**Aedes aegypti 5574637 Uncharacterized protein**

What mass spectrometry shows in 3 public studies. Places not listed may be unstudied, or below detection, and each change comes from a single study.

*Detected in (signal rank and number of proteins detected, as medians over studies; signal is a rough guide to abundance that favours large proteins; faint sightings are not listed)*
- testis (Aedes aegypti with Wolbachia pipientis): rank 630 of 2400 (1 study)
- midgut: rank 870 of 2900 (1 study)
- larva: rank 520 of 860 (1 study)

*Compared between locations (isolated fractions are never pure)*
- Aedes aegypti; early embryo vs testis: 3.6-fold lower (n=3)